**Serine protease inhibitor 28Dc (Spn28Dc), Drosophila melanogaster [Q9VLU4]**

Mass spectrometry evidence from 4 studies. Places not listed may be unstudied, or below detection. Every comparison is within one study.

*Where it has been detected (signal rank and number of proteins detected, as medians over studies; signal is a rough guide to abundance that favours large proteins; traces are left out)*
• prepupa [no. 350 of 6900 (1 study)]
• trachea [no. 480 of 700 (1 study)]
• larva [no. 1800 of 5100 (2 studies, 540 to 3100)]

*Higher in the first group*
• POLγ exonuclease-deficient mtDNA mutator vs tamas wild-type control [whole third instar Drosophila melanogaster larvae]: 1.5× (n=4)

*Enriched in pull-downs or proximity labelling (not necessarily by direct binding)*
• Golgi Mgat2-TurboID vs cytosolic V5-TurboID [biotinylated proteins pulled down from larval hemolymph of Drosophila melanogaster expressing a biotin ligase in the fat body]: quantified only in Golgi Mgat2-TurboID (n=3)